## PE 15-MHDA_22:6

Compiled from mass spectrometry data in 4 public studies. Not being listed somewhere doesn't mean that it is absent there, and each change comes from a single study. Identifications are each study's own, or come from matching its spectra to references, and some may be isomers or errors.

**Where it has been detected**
blood plasma (Mus musculus)  2 studies
HT-1080 cells (Homo sapiens)  1 study
heart (Mus musculus)  1 study
heart ventricle (Mus musculus)  1 study

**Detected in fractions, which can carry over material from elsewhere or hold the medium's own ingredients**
kidney cortex, mitochondria (Rattus norvegicus)  1 study

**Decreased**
blood plasma of 26-week-old male mice | alkylglycerol diet vs standard chow, in dilated cardiomyopathy | 1.6× (n=8)